Proteins in extracellular vesicles and particles secreted by human trophoblast stem cells

Human trophoblast stem cells were grown in culture, and the extracellular vesicles and particles they released into the conditioned medium were pelleted and analysed by label-free mass spectrometry. These vesicles were studied as a possible treatment for senescent cells, which stop dividing and secrete inflammatory factors. In the same study, the vesicles lowered the secretion of such factors by senescent lung fibroblasts.

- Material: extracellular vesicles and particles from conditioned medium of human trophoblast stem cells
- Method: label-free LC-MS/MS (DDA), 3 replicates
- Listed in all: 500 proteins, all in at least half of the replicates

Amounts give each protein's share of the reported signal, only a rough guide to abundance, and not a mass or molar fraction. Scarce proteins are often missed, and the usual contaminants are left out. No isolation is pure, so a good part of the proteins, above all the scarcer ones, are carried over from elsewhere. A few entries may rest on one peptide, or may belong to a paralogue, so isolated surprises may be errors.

Gene	Protein id	Protein name	Amount (ppm)
FN1	P02751	Fibronectin	470000
COL6A3	P12111	Collagen alpha-3(VI) chain	180000
COL6A1	P12109	Collagen alpha-1(VI) chain	49000
THBS1	P07996	Thrombospondin-1	40000
ACTB	P60709	Actin, cytoplasmic 1	37000
COL6A2	P12110	Collagen alpha-2(VI) chain	27000
COL1A1	P02452	Collagen alpha-1(I) chain	15000
COL1A2	P08123	Collagen alpha-2(I) chain	6900
FBN1	P35555	Fibrillin-1	6100
PCOLCE	Q15113	Procollagen C-endopeptidase enhancer 1	5500
ANXA2	P07355	Annexin A2	5300
GAPDH	P04406	Glyceraldehyde-3-phosphate dehydrogenase	4600
COL12A1	Q99715	Collagen alpha-1(XII) chain	4400
COL5A1	P20908	Collagen alpha-1(V) chain	4100
PXDN	Q92626	Peroxidasin homolog	4000
POSTN	Q15063	Periostin	3400
VIM	P08670	Vimentin	3300
SERPINE1	P05121	Plasminogen activator inhibitor 1	3300
THBS2	P35442	Thrombospondin-2	3300
TUBA1B	P68363	Tubulin alpha-1B chain	3100
COL4A2	P08572	Collagen alpha-2(IV) chain	3000
TUBB4B	P68371	Tubulin beta-4B chain	2800
MYH9	P35579	Myosin-9	2600
FLNA	P21333	Filamin-A	2400
COL3A1	P02461	Collagen alpha-1(III) chain	2400
MMP2	P08253	72 kDa type IV collagenase	2300
EEF1A1	P68104	Elongation factor 1-alpha 1	2200
ANXA6	P08133	Annexin A6	2100
LGALS3BP	Q08380	Galectin-3-binding protein	2000
PKM	P14618	Pyruvate kinase PKM	1900
SERPINE2	P07093	Glia-derived nexin	1700
HSPA8	P11142	Heat shock cognate 71 kDa protein	1600
TGFBI	Q15582	Transforming growth factor-beta-induced protein ig-h3	1500
EEF2	P13639	Elongation factor 2	1400
FBLN5	Q9UBX5	Fibulin-5	1400
HSP90AB1	P08238	Heat shock protein HSP 90-beta	1300
CLTC	Q00610	Clathrin heavy chain 1	1200
ANPEP	P15144	Aminopeptidase N	1200
L1TD1	Q5T7N2	LINE-1 type transposase domain-containing protein 1	1200
ITGB1	P05556	Integrin beta-1	1200
AGRN	O00468	Agrin	1100
LGALS1	P09382	Galectin-1	1100
CD151	P48509	CD151 antigen	1000
LAMC1	P11047	Laminin subunit gamma-1	950
TUBB	P07437	Tubulin beta chain	950
TUSC2	O75896	Tumor suppressor candidate 2	940
HSPA1B	P0DMV9	Heat shock 70 kDa protein 1B	940
RBBP5	Q15291	Retinoblastoma-binding protein 5	860
COL5A2	P05997	Collagen alpha-2(V) chain	840
LAMB1	P07942	Laminin subunit beta-1	830
NID1	P14543	Nidogen-1	830
COL4A1	P02462	Collagen alpha-1(IV) chain	800
ACTG1	P63261	Actin, cytoplasmic 2	750
ANXA5	P08758	Annexin A5	710
UBA52	P62987	Ubiquitin-ribosomal protein eL40 fusion protein	680
HSPG2	P98160	Basement membrane-specific heparan sulfate proteoglycan core protein	640
YWHAQ	P27348	14-3-3 protein theta	640
NT5E	P21589	5'-nucleotidase	630
GNAI2	P04899	Guanine nucleotide-binding protein G(i) subunit alpha-2	610
CFL1	P23528	Cofilin-1	610
TTC5	Q8N0Z6	Tetratricopeptide repeat protein 5	600
COL2A1	P02458	Collagen alpha-1(II) chain	580
H4C1	P62805	Histone H4	540
PFN1	P07737	Profilin-1	520
MARCKS	P29966	Myristoylated alanine-rich C-kinase substrate	510
LAMA1	P25391	Laminin subunit alpha-1	500
GPC1	P35052	Glypican-1	500
EIF4A1	P60842	Eukaryotic initiation factor 4A-I	500
PPIA	P62937	Peptidyl-prolyl cis-trans isomerase A	500
MSN	P26038	Moesin	490
PRSS23	O95084	Serine protease 23	490
MYL6	P60660	Myosin light polypeptide 6	470
MVP	Q14764	Major vault protein	460
RAB1B	Q9H0U4	Ras-related protein Rab-1B	450
ENO1	P06733	Alpha-enolase	420
SLC1A5	Q15758	Neutral amino acid transporter B(0)	410
ITGA5	P08648	Integrin alpha-5	410
CHERP	Q8IWX8	Calcium homeostasis endoplasmic reticulum protein	400
ANXA1	P04083	Annexin A1	400
RPS3	P23396	Small ribosomal subunit protein uS3	390
RACK1	P63244	Small ribosomal subunit protein RACK1	390
ACTN1	P12814	Alpha-actinin-1	380
CD44	P16070	CD44 antigen	370
THY1	P04216	Thy-1 membrane glycoprotein	370
SLC3A2	P08195	Amino acid transporter heavy chain SLC3A2	370
ATP1A1	P05023	Sodium/potassium-transporting ATPase subunit alpha-1	360
CLIC1	O00299	Chloride intracellular channel protein 1	360
GNB2	P62879	Guanine nucleotide-binding protein G(I)/G(S)/G(T) subunit beta-2	350
APP	P05067	Amyloid-beta precursor protein	350
CCDC80	Q76M96	Coiled-coil domain-containing protein 80	350
AEBP1	Q8IUX7	Adipocyte enhancer-binding protein 1	340
PRDX1	Q06830	Peroxiredoxin-1	330
RPS16	P62249	Small ribosomal subunit protein uS9	330
FLNC	Q14315	Filamin-C	330
AHNAK	Q09666	Neuroblast differentiation-associated protein AHNAK	320
TLN1	Q9Y490	Talin-1	320
CD59	P13987	CD59 glycoprotein	310
HSPA5	P11021	Endoplasmic reticulum chaperone BiP	300
PBX1	P40424	Pre-B-cell leukemia transcription factor 1	300
YWHAZ	P63104	14-3-3 protein zeta/delta	300
LDHA	P00338	L-lactate dehydrogenase A chain	290
RPSA	P08865	Small ribosomal subunit protein uS2	290
DYNC1H1	Q14204	Cytoplasmic dynein 1 heavy chain 1	290
CD81	P60033	CD81 antigen	280
CCT2	P78371	T-complex protein 1 subunit beta	280
CCT3	P49368	T-complex protein 1 subunit gamma	270
RPS3A	P61247	Small ribosomal subunit protein eS1	250
PLOD1	Q02809	Procollagen-lysine,2-oxoglutarate 5-dioxygenase 1	250
MFGE8	Q08431	Lactadherin	250
SRGN	P10124	Serglycin	250
ALDOA	P04075	Fructose-bisphosphate aldolase A	250
CLIC4	Q9Y696	Chloride intracellular channel protein 4	250
TRMT13	Q9NUP7	tRNA:m(4)X modification enzyme TRM13 homolog	250
H2AC20	Q16777	Histone H2A type 2-C	240
ITGA2	P17301	Integrin alpha-2	240
CLU	P10909	Clusterin	240
CTHRC1	Q96CG8	Collagen triple helix repeat-containing protein 1	240
NID2	Q14112	Nidogen-2	230
RAC1	P63000	Ras-related C3 botulinum toxin substrate 1	230
MYADM	Q96S97	Myeloid-associated differentiation marker	230
TIMP2	P16035	Metalloproteinase inhibitor 2	230
KIF23	Q02241	Kinesin-like protein KIF23	220
EMILIN1	Q9Y6C2	EMILIN-1	220
PLEC	Q15149	Plectin	220
CD63	P08962	CD63 antigen	210
SERPINH1	P50454	Serpin H1	210
S100A8	P05109	Protein S100-A8	210
RACGAP1	Q9H0H5	Rac GTPase-activating protein 1	210
CCT8	P50990	T-complex protein 1 subunit theta	210
BSG	P35613	Basigin	210
PGK1	P00558	Phosphoglycerate kinase 1	210
SLC34A3	Q8N130	Sodium-dependent phosphate transport protein 2C	210
CASK	O14936	Peripheral plasma membrane protein CASK	200
LOXL2	Q9Y4K0	Lysyl oxidase homolog 2	200
EEF1G	P26641	Elongation factor 1-gamma	200
ACLY	P53396	ATP-citrate synthase	190
TUBB6	Q9BUF5	Tubulin beta-6 chain	190
WDR1	O75083	WD repeat-containing protein 1	180
THBS3	P49746	Thrombospondin-3	180
S100A9	P06702	Protein S100-A9	180
BGN	P21810	Biglycan	170
LDLRAD4	O15165	Low-density lipoprotein receptor class A domain-containing protein 4	170
PTX3	P26022	Pentraxin-related protein PTX3	170
VCP	P55072	Transitional endoplasmic reticulum ATPase	170
CCT7	Q99832	T-complex protein 1 subunit eta	170
S100A10	P60903	Protein S100-A10	170
S100A6	P06703	Protein S100-A6	170
BASP1	P80723	Brain acid soluble protein 1	170
RAP1B	P61224	Ras-related protein Rap-1b	170
CALM3	P0DP25	Calmodulin-3	160
LYZ	P61626	Lysozyme C	160
P3H2	Q8IVL5	Prolyl 3-hydroxylase 2	160
HSP90AA1	P07900	Heat shock protein HSP 90-alpha	150
RPS4X	P62701	Small ribosomal subunit protein eS4, X isoform	150
GSTP1	P09211	Glutathione S-transferase P	150
PPP2R1A	P30153	Serine/threonine-protein phosphatase 2A 65 kDa regulatory subunit A alpha isoform	150
CCT5	P48643	T-complex protein 1 subunit epsilon	150
ACTR3	P61158	Actin-related protein 3	150
OLFML3	Q9NRN5	Olfactomedin-like protein 3	150
CAVIN1	Q6NZI2	Caveolae-associated protein 1	150
FASN	P49327	Fatty acid synthase	150
TCP1	P17987	T-complex protein 1 subunit alpha	140
RAN	P62826	GTP-binding nuclear protein Ran	140
HSPB1	P04792	Heat shock protein beta-1	140
NPM1	P06748	Nucleophosmin	140
GNB1	P62873	Guanine nucleotide-binding protein G(I)/G(S)/G(T) subunit beta-1	130
FBN2	P35556	Fibrillin-2	130
PRR20B	P86481	Proline-rich protein 20B	130
ATP5F1B	P06576	ATP synthase F(1) complex subunit beta, mitochondrial	130
MAP4K5	Q9Y4K4	Mitogen-activated protein kinase kinase kinase kinase 5	130
S100A11	P31949	Protein S100-A11	120
MUCL1	Q96DR8	Mucin-like protein 1	120
YWHAE	P62258	14-3-3 protein epsilon	120
RALB	P11234	Ras-related protein Ral-B	120
RALA	P11233	Ras-related protein Ral-A	120
FGF2	P09038	Fibroblast growth factor 2	120
TAGLN2	P37802	Transgelin-2	120
CCT4	P50991	T-complex protein 1 subunit delta	120
FSCN1	Q16658	Fascin	120
ALCAM	Q13740	CD166 antigen	120
EHD1	Q9H4M9	EH domain-containing protein 1	110
P4HB	P07237	Protein disulfide-isomerase	110
BRME1	Q0VDD7	Break repair meiotic recombinase recruitment factor 1	110
FLNB	O75369	Filamin-B	110
RPLP2	P05387	Large ribosomal subunit protein P2	110
RPS25	P62851	Small ribosomal subunit protein eS25	110
RPLP0	P05388	Large ribosomal subunit protein uL10	110
RPS9	P46781	Small ribosomal subunit protein uS4	110
CCT6A	P40227	T-complex protein 1 subunit zeta	110
UBA1	P22314	Ubiquitin-like modifier-activating enzyme 1	110
SCAMP3	O14828	Secretory carrier-associated membrane protein 3	110
OTC	P00480	Ornithine transcarbamylase, mitochondrial	110
RPL24	P83731	Large ribosomal subunit protein eL24	100
IQGAP1	P46940	Ras GTPase-activating-like protein IQGAP1	100
GNG12	Q9UBI6	Guanine nucleotide-binding protein G(I)/G(S)/G(O) subunit gamma-12	100
CTNNA1	P35221	Catenin alpha-1	100
RPS8	P62241	Small ribosomal subunit protein eS8	99
RPL12	P30050	Large ribosomal subunit protein uL11	98
LAMA4	Q16363	Laminin subunit alpha-4	95
RAB7A	P51149	Ras-related protein Rab-7a	95
LRRC17	Q8N6Y2	Leucine-rich repeat-containing protein 17	93
ATP1B3	P54709	Sodium/potassium-transporting ATPase subunit beta-3	93
COL14A1	Q05707	Collagen alpha-1(XIV) chain	92
FABP5	Q01469	Fatty acid-binding protein 5	92
ARPC4	P59998	Actin-related protein 2/3 complex subunit 4	90
CAV1	Q03135	Caveolin-1	89
MIF	P14174	Macrophage migration inhibitory factor	89
LTBP2	Q14767	Latent-transforming growth factor beta-binding protein 2	85
HSPD1	P10809	60 kDa heat shock protein, mitochondrial	85
RPS20	P60866	Small ribosomal subunit protein uS10	84
AZGP1	P25311	Zinc-alpha-2-glycoprotein	83
SDCBP	O00560	Syntenin-1	82
ARF4	P18085	ADP-ribosylation factor 4	82
RPL13	P26373	Large ribosomal subunit protein eL13	82
COL4A3	Q01955	Collagen alpha-3(IV) chain	81
PCBP2	Q15366	Poly(rC)-binding protein 2	81
RPS13	P62277	Small ribosomal subunit protein uS15	81
GNAI3	P08754	Guanine nucleotide-binding protein G(i) subunit alpha-3	80
RNH1	P13489	Ribonuclease inhibitor	80
RPS5	P46782	Small ribosomal subunit protein uS7	80
MYL12B	O14950	Myosin regulatory light chain 12B	79
RPS15A	P62244	Small ribosomal subunit protein uS8	78
SLIT2	O94813	Slit homolog 2 protein	77
TUBA1C	Q9BQE3	Tubulin alpha-1C chain	77
NNMT	P40261	Nicotinamide N-methyltransferase	77
ZSCAN18	Q8TBC5	Zinc finger and SCAN domain-containing protein 18	76
EHD2	Q9NZN4	EH domain-containing protein 2	76
PRDX6	P30041	Peroxiredoxin-6	74
COL7A1	Q02388	Collagen alpha-1(VII) chain	74
PLP2	Q04941	Proteolipid protein 2	73
CDC42	P60953	Cell division control protein 42 homolog	72
RHOC	P08134	Rho-related GTP-binding protein RhoC	72
H3-3A	P84243	Histone H3.3	71
UPK3B	Q9BT76	Uroplakin-3b	71
RPL7	P18124	Large ribosomal subunit protein uL30	70
UCHL1	P09936	Ubiquitin carboxyl-terminal hydrolase isozyme L1	70
DUSP19	Q8WTR2	Dual specificity protein phosphatase 19	68
ITGA3	P26006	Integrin alpha-3	68
FAM170A	A1A519	Protein FAM170A	67
UGDH	O60701	UDP-glucose 6-dehydrogenase	67
VAT1	Q99536	Synaptic vesicle membrane protein VAT-1 homolog	67
HNRNPK	P61978	Heterogeneous nuclear ribonucleoprotein K	66
LAMA2	P24043	Laminin subunit alpha-2	65
RPL23	P62829	Large ribosomal subunit protein uL14	65
FAP	Q12884	Prolyl endopeptidase FAP	64
ATIC	P31939	Bifunctional purine biosynthesis protein ATIC	63
YWHAH	Q04917	14-3-3 protein eta	63
PAPOLA	P51003	Poly(A) polymerase alpha	63
PCBP1	Q15365	Poly(rC)-binding protein 1	62
TAGLN	Q01995	Transgelin	61
CDAN1	Q8IWY9	Codanin-1	61
VDAC1	P21796	Non-selective voltage-gated ion channel VDAC1	61
CST7	O76096	Cystatin-F	61
KPNB1	Q14974	Importin subunit beta-1	60
LDHB	P07195	L-lactate dehydrogenase B chain	60
SLC16A1	P53985	Monocarboxylate transporter 1	60
ACTR2	P61160	Actin-related protein 2	59
MYO1C	O00159	Unconventional myosin-Ic	59
PGAM1	P18669	Phosphoglycerate mutase 1	58
COL11A1	P12107	Collagen alpha-1(XI) chain	58
ITGAV	P06756	Integrin alpha-V	57
RPL11	P62913	Large ribosomal subunit protein uL5	56
DSTN	P60981	Destrin	56
TXN	P10599	Thioredoxin	55
RPS2	P15880	Small ribosomal subunit protein uS5	55
RPS6	P62753	Small ribosomal subunit protein eS6	55
RHOA	P61586	Transforming protein RhoA	55
ENG	P17813	Endoglin	54
B2M	P61769	Beta-2-microglobulin	54
H2BC21	Q16778	Histone H2B type 2-E	54
HLA-B	P01889	HLA class I histocompatibility antigen, B alpha chain	54
RPS24	P62847	Small ribosomal subunit protein eS24	54
CD9	P21926	CD9 antigen	53
EHD4	Q9H223	EH domain-containing protein 4	53
SLC39A14	Q15043	Metal cation symporter ZIP14	53
SLC35D2	Q76EJ3	Nucleotide sugar transporter SLC35D2	52
ATP5F1A	P25705	ATP synthase F(1) complex subunit alpha, mitochondrial	52
IPO5	O00410	Importin-5	51
RAB8B	Q92930	Ras-related protein Rab-8B	50
HTRA1	Q92743	Serine protease HTRA1	50
DBN1	Q16643	Drebrin	49
MYO1B	O43795	Unconventional myosin-Ib	49
EZR	P15311	Ezrin	49
VCAN	P13611	Versican core protein	48
KCNK18	Q7Z418	Potassium channel subfamily K member 18	47
KIF1B	O60333	Kinesin-like protein KIF1B	47
RPS11	P62280	Small ribosomal subunit protein uS17	46
RPS27L	Q71UM5	Ribosomal protein eS27-like	46
SPAG17	Q6Q759	Sperm-associated antigen 17	46
RPL4	P36578	Large ribosomal subunit protein uL4	45
ARPC3	O15145	Actin-related protein 2/3 complex subunit 3	45
RPS18	P62269	Small ribosomal subunit protein uS13	45
TMEM198	Q66K66	Transmembrane protein 198	44
YWHAG	P61981	14-3-3 protein gamma	44
GDI2	P50395	Rab GDP dissociation inhibitor beta	44
PDIA3	P30101	Protein disulfide-isomerase A3	43
ITGB3	P05106	Integrin beta-3	43
ILK	Q13418	Scaffold protein ILK	42
RPL10A	P62906	Large ribosomal subunit protein uL1	42
RPS26	P62854	Small ribosomal subunit protein eS26	42
CNN2	Q99439	Calponin-2	41
RPL6	Q02878	Large ribosomal subunit protein eL6	41
PABPC1	P11940	Polyadenylate-binding protein 1	41
HLA-A	P04439	HLA class I histocompatibility antigen, A alpha chain	41
CAP1	Q01518	Adenylyl cyclase-associated protein 1	41
PSMC3	P17980	26S proteasome regulatory subunit 6A	41
PFKP	Q01813	ATP-dependent 6-phosphofructokinase, platelet type	40
GARS1	P41250	Glycine--tRNA ligase	40
PLS3	P13797	Plastin-3	40
SRPX	P78539	Sushi repeat-containing protein SRPX	39
QSOX1	O00391	Sulfhydryl oxidase 1	38
DPYSL2	Q16555	Dihydropyrimidinase-related protein 2	37
SEPTIN11	Q9NVA2	Septin-11	37
RPL27A	P46776	Large ribosomal subunit protein uL15	36
SLC25A3	Q00325	Solute carrier family 25 member 3	36
ABCC1	P33527	Multidrug resistance-associated protein 1	36
ANXA11	P50995	Annexin A11	36
SLC7A5	Q01650	Large neutral amino acids transporter small subunit 1	36
DCN	P07585	Decorin	35
IGFBP5	P24593	Insulin-like growth factor-binding protein 5	35
LASP1	Q14847	LIM and SH3 domain protein 1	35
RPL26	P61254	Large ribosomal subunit protein uL24	35
LRGUK	Q96M69	Leucine-rich repeat and guanylate kinase domain-containing protein	35
EEF1D	P29692	Elongation factor 1-delta	34
CKAP4	Q07065	Cytoskeleton-associated protein 4	34
PSMD2	Q13200	26S proteasome non-ATPase regulatory subunit 2	34
SEPTIN2	Q15019	Septin-2	33
BLTP1	Q2LD37	Bridge-like lipid transfer protein family member 1	33
PSMD14	O00487	26S proteasome non-ATPase regulatory subunit 14	33
HNRNPD	Q14103	Heterogeneous nuclear ribonucleoprotein D0	33
IGSF10	Q6WRI0	Immunoglobulin superfamily member 10	33
RPS19	P39019	Small ribosomal subunit protein eS19	33
KRT18	P05783	Keratin, type I cytoskeletal 18	33
CAPZA1	P52907	F-actin-capping protein subunit alpha-1	32
UAP1	Q16222	UDP-N-acetylhexosamine pyrophosphorylase	32
PLEKHG5	O94827	Pleckstrin homology domain-containing family G member 5	32
MRFAP1L1	Q96HT8	MORF4 family-associated protein 1-like 1	32
MYH10	P35580	Myosin-10	31
FOCAD	Q5VW36	Focadhesin	31
IGFBP7	Q16270	Insulin-like growth factor-binding protein 7	31
COL16A1	Q07092	Collagen alpha-1(XVI) chain	30
EIF5A	P63241	Eukaryotic translation initiation factor 5A-1	30
HSP90AB4P	Q58FF6	Putative heat shock protein HSP 90-beta 4	30
CMYA5	Q8N3K9	Cardiomyopathy-associated protein 5	30
TNC	P24821	Tenascin	30
RPL38	P63173	Large ribosomal subunit protein eL38	30
RAB11A	P62491	Ras-related protein Rab-11A	30
CCDC87	Q9NVE4	Coiled-coil domain-containing protein 87	29
YWHAB	P31946	14-3-3 protein beta/alpha	29
TPI1	P60174	Triosephosphate isomerase	29
RPL19	P84098	Large ribosomal subunit protein eL19	29
CORO1C	Q9ULV4	Coronin-1C	29
RPS7	P62081	Small ribosomal subunit protein eS7	28
CHAF1B	Q13112	Chromatin assembly factor 1 subunit B	28
STOM	P27105	Stomatin	27
GREM1	O60565	Gremlin-1	27
RAB1A	P62820	Ras-related protein Rab-1A	27
ATP6AP2	O75787	Renin receptor	26
RRAS2	P62070	Ras-related protein R-Ras2	26
GPC6	Q9Y625	Glypican-6	26
ATP2B1	P20020	Plasma membrane calcium-transporting ATPase 1	26
MINK1	Q8N4C8	Misshapen-like kinase 1	26
RAB5C	P51148	Ras-related protein Rab-5C	25
CANX	P27824	Calnexin	25
TACO1	Q9BSH4	Translational activator of cytochrome c oxidase 1	25
LAMA3	Q16787	Laminin subunit alpha-3	25
CTNND1	O60716	Catenin delta-1	25
NME1	P15531	Nucleoside diphosphate kinase A	24
FHL2	Q14192	Four and a half LIM domains protein 2	23
RPL7A	P62424	Large ribosomal subunit protein eL8	23
BAZ2A	Q9UIF9	Bromodomain adjacent to zinc finger domain protein 2A	23
RTN4	Q9NQC3	Reticulon-4	23
ARPC5	O15511	Actin-related protein 2/3 complex subunit 5	22
RPS12	P25398	Small ribosomal subunit protein eS12	22
KIF13B	Q9NQT8	Kinesin-like protein KIF13B	22
RPS14	P62263	Small ribosomal subunit protein uS11	22
RPL8	P62917	Large ribosomal subunit protein uL2	22
DPYSL3	Q14195	Dihydropyrimidinase-related protein 3	22
CSRP1	P21291	Cysteine and glycine-rich protein 1	22
HSPH1	Q92598	Heat shock protein 105 kDa	21
ZYX	Q15942	Zyxin	21
PLOD3	O60568	Multifunctional procollagen lysine hydroxylase and glycosyltransferase LH3	21
FARP1	Q9Y4F1	FERM, ARHGEF and pleckstrin domain-containing protein 1	21
TMSB10	P63313	Thymosin beta-10	20
NIBAN2	Q96TA1	Protein Niban 2	20
PCDHA5	Q9Y5H7	Protocadherin alpha-5	20
PLAT	P00750	Tissue-type plasminogen activator	20
TUBB4A	P04350	Tubulin beta-4A chain	20
SPOCK3	Q9BQ16	Testican-3	20
RPS15	P62841	Small ribosomal subunit protein uS19	19
TPT1	P13693	Translationally-controlled tumor protein	19
SRPX2	O60687	Sushi repeat-containing protein SRPX2	19
RPL18A	Q02543	Large ribosomal subunit protein eL20	18
HAS2	Q92819	Hyaluronan synthase 2	18
CAPZB	P47756	F-actin-capping protein subunit beta	18
PALLD	Q8WX93	Palladin	18
RPL17	P18621	Large ribosomal subunit protein uL22	18
RAB10	P61026	Ras-related protein Rab-10	18
ACTR1A	P61163	Alpha-centractin	17
HCFC2	Q9Y5Z7	Host cell factor 2	17
RPL29	P47914	Large ribosomal subunit protein eL29	17
PPIB	P23284	Peptidyl-prolyl cis-trans isomerase B	17
RAB27A	P51159	Ras-related protein Rab-27A	17
NRP1	O14786	Neuropilin-1	17
LOX	P28300	Protein-lysine 6-oxidase	17
MMP14	P50281	Matrix metalloproteinase-14	17
INPP5E	Q9NRR6	Phosphatidylinositol polyphosphate 5-phosphatase type IV	17
PHB2	Q99623	Prohibitin-2	17
CTNNB1	P35222	Catenin beta-1	16
WNT5A	P41221	Protein Wnt-5a	16
PPP1CA	P62136	Serine/threonine-protein phosphatase PP1-alpha catalytic subunit	16
ALDOC	P09972	Fructose-bisphosphate aldolase C	16
PHGDH	O43175	D-3-phosphoglycerate dehydrogenase	16
LIMS1	P48059	LIM and senescent cell antigen-like-containing domain protein 1	16
TNS3	Q68CZ2	Tensin-3	15
CYFIP1	Q7L576	Cytoplasmic FMR1-interacting protein 1	15
RPL15	P61313	Large ribosomal subunit protein eL15	15
EEF1E1	O43324	Eukaryotic translation elongation factor 1 epsilon-1	14
CD99	P14209	CD99 antigen	14
SDC4	P31431	Syndecan-4	14
CS	O75390	Citrate synthase, mitochondrial	14
TUBB3	Q13509	Tubulin beta-3 chain	14
RPL13A	P40429	Large ribosomal subunit protein uL13	13
EIF2S1	P05198	Eukaryotic translation initiation factor 2 subunit 1	13
GLIPR2	Q9H4G4	Golgi-associated plant pathogenesis-related protein 1	13
MYOF	Q9NZM1	Myoferlin	13
LAMB3	Q13751	Laminin subunit beta-3	13
CAPNS1	P04632	Calpain small subunit 1	13
TPM1	P09493	Tropomyosin alpha-1 chain	13
RPL10	P27635	Large ribosomal subunit protein uL16	13
DNAJB4	Q9UDY4	DnaJ homolog subfamily B member 4	13
LAMP2	P13473	Lysosome-associated membrane glycoprotein 2	13
LTBP1	Q14766	Latent-transforming growth factor beta-binding protein 1	13
ITGB5	P18084	Integrin beta-5	12
ESYT1	Q9BSJ8	Extended synaptotagmin-1	12
RPL23A	P62750	Large ribosomal subunit protein uL23	12
RAB14	P61106	Ras-related protein Rab-14	12
SAC3D1	A6NKF1	SAC3 domain-containing protein 1	12
TNIP3	Q96KP6	TNFAIP3-interacting protein 3	12
CD82	P27701	CD82 antigen	12
ZNF142	P52746	Zinc finger protein 142	11
IMPDH2	P12268	Inosine-5'-monophosphate dehydrogenase 2	11
CALR	P27797	Calreticulin	11
RPL14	P50914	Large ribosomal subunit protein eL14	11
TARS1	P26639	Threonine--tRNA ligase 1, cytoplasmic	11
ARF6	P62330	ADP-ribosylation factor 6	11
FBXL18	Q96ME1	F-box/LRR-repeat protein 18	10
ARPC1B	O15143	Actin-related protein 2/3 complex subunit 1B	10
H3Y2	P0DPK5	Histone H3.X	10
RPS23	P62266	Small ribosomal subunit protein uS12	10
RPL22	P35268	Large ribosomal subunit protein eL22	10
SYNE1	Q8NF91	Nesprin-1	9.9
GSTO1	P78417	Glutathione S-transferase omega-1	9.9
TPM4	P67936	Tropomyosin alpha-4 chain	9.3
GNAS	Q5JWF2	Guanine nucleotide-binding protein G(s) subunit alpha isoforms XLas	9.3
GNB4	Q9HAV0	Guanine nucleotide-binding protein subunit beta-4	9.2
BZW1	Q7L1Q6	eIF5-mimic protein 2	8.9
KIF5B	P33176	Kinesin-1 heavy chain	8.9
SARS1	P49591	Serine--tRNA ligase, cytoplasmic	8.8
RPS10	P46783	Small ribosomal subunit protein eS10	8.5
MTHFD1	P11586	C-1-tetrahydrofolate synthase, cytoplasmic	8.4
IPO7	O95373	Importin-7	8.4
SLC16A3	O15427	Monocarboxylate transporter 4	8.2
MT-CO2	P00403	Cytochrome c oxidase subunit 2	8.1
SDC2	P34741	Syndecan-2	8.1
G6PD	P11413	Glucose-6-phosphate 1-dehydrogenase	8
RPL35	P42766	Large ribosomal subunit protein uL29	7.8
TTN	Q8WZ42	Titin	7.8
COPZ1	P61923	Coatomer subunit zeta-1	7.7
COPS3	Q9UNS2	COP9 signalosome complex subunit 3	7.7
FERMT2	Q96AC1	Fermitin family homolog 2	7.5
VTA1	Q9NP79	Vacuolar protein sorting-associated protein VTA1 homolog	7.3
GSN	P06396	Gelsolin	7.1
G3BP1	Q13283	Ras GTPase-activating protein-binding protein 1	6.9
LAMA5	O15230	Laminin subunit alpha-5	6.9
STRADB	Q9C0K7	STE20-related kinase adapter protein beta	6.7
NPTN	Q9Y639	Neuroplastin	6.7
RPL28	P46779	Large ribosomal subunit protein eL28	6.6
VCL	P18206	Vinculin	6.3
ERC1	Q8IUD2	ELKS/Rab6-interacting/CAST family member 1	5.6
GART	P22102	Trifunctional purine biosynthetic protein adenosine-3	5.3
S100A13	Q99584	Protein S100-A13	5.2
PDLIM5	Q96HC4	PDZ and LIM domain protein 5	5.1
MT1X	P80297	Metallothionein-1X	5
SAR1A	Q9NR31	Small COPII coat GTPase SAR1A	4.9
DEFA1	P59665	Neutrophil defensin 1	4.9
PHPT1	Q9NRX4	14 kDa phosphohistidine phosphatase	4.8
BCAR3	O75815	Breast cancer anti-estrogen resistance protein 3	4.3
ASXL1	Q8IXJ9	Polycomb group protein ASXL1	3.7
P3H1	Q32P28	Prolyl 3-hydroxylase 1	3.6
IGLL5	B9A064	Immunoglobulin lambda-like polypeptide 5	3.5
SLPI	P03973	Antileukoproteinase	3.1
SH3BGRL3	Q9H299	SH3 domain-binding glutamic acid-rich-like protein 3	3.1
TNPO1	Q92973	Transportin-1	2.8
GLRX3	O76003	Glutaredoxin-3	2.2
GPR158	Q5T848	Metabotropic glycine receptor	2.1
APOL2	Q9BQE5	Apolipoprotein L2	2
USP5	P45974	Ubiquitin carboxyl-terminal hydrolase 5	1.6
TRMO	Q9BU70	tRNA (adenine(37)-N6)-methyltransferase	1.4
STK17A	Q9UEE5	Serine/threonine-protein kinase 17A	0.91

Extracellular matrix proteins lead the list: fibronectin, the three collagen VI chains, thrombospondin-1 and type I collagen, with fibrillin-1, periostin and procollagen C-endopeptidase enhancer close behind. Pellets of this kind carry matrix and other non-vesicular material along with vesicles. Familiar vesicle cargo is also detected, including annexins A2 and A6, the tetraspanin CD151, integrins beta-1 and alpha-5, HSPA8 and cytoskeletal proteins. Values are each protein's share of the total signal in the sample, not absolute amounts; fibronectin alone accounts for nearly half.